PF3D7_0300900 (Stevor-like), Plasmodium falciparum

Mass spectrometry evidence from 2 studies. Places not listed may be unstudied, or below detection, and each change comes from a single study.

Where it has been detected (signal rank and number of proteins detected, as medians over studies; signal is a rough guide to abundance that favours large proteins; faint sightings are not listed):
- gametocytes  #330 of 4300 (1 study)
- asexual blood stage (Plasmodium falciparum with Homo sapiens)  #3000 of 5900 (1 study)
- cultured cells  #2800 of 4200 (1 study)

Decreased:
- GD1 knockout vs wild type, day 5, in Plasmodium falciparum gametocytes in cultured human red blood cells: 1.6-fold (n=5)
- DPL deletion vs wild type, day 6, in Plasmodium falciparum IGP2 gametocytes in cultured human red blood cells: 1.8-fold (n=4)
- DPL deletion vs wild type, day 9, in Plasmodium falciparum IGP2 gametocytes in cultured human red blood cells: 1.5-fold (n=4)
- DPL deletion vs wild type, day 12, in Plasmodium falciparum IGP2 gametocytes in cultured human red blood cells: 1.7-fold (n=4)